**Arabidopsis thaliana ROPGAP7 (Rho GTPase-activating protein 7)**

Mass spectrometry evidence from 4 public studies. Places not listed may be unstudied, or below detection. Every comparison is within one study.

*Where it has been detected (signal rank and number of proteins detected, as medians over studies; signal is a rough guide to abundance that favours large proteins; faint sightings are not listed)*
- whole plant — rank 3000 of 10000 (1 study)

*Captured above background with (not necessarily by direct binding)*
- YFP-RH3 pull-down vs untransformed control, Pst DC3000 hrcC- inoculated, in anti-GFP pull-downs from leaves of adult Arabidopsis thaliana plants inoculated with Pseudomonas syringae pv. tomato DC3000 hrcC-: quantified only in RH3 hrcC- (n=3)
- YFP-RH3 pull-down vs untransformed control, Pst DC3000 (HopZ1a) inoculated, in anti-GFP pull-downs from leaves of adult Arabidopsis thaliana plants inoculated with Pseudomonas syringae pv. tomato DC3000 (HopZ1a): quantified only in RH3 HopZ1a (n=3)
- PNET1-TurboID pull-down vs wild type, in streptavidin pull-downs of biotinylated proteins from 4-day-old Arabidopsis thaliana seedlings: quantified only in PNET1-TurboID (n=2)

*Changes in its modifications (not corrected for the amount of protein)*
- S567 and/or S568 phosphorylation (Q8RWQ4): phosphite vs phosphate-starved, in Arabidopsis thaliana suspension cell cultures: 4x lower (n=3)
- T561 phosphorylation (Q8RWQ4): phosphite vs phosphate-starved, in Arabidopsis thaliana suspension cell cultures: 5.1x lower (n=3)
- T561 phosphorylation (Q8RWQ4): phosphate vs phosphite, in Arabidopsis thaliana suspension cell cultures: 5.1x higher (n=3)